Vesicle transport through interaction with t-SNAREs homolog 1B (VTI1B) in Bos taurus

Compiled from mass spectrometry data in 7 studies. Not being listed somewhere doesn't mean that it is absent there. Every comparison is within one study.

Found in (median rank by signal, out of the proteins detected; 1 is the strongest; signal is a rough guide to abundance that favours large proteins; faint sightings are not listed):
testis — no. 1300 of 4400 (1 study)
4-6 cell embryo — no. 940 of 1600 (1 study)
blastocyst — no. 1100 of 2000 (1 study)
8-12 cell embryo — no. 970 of 1600 (1 study)
embryo — no. 1000 of 1700 (1 study)
anterior pituitary — no. 2400 of 3800 (1 study)
myoblasts — no. 2800 of 4800 (1 study)
arcuate nucleus — no. 2800 of 4300 (1 study)
kidney — no. 3200 of 5200 (1 study)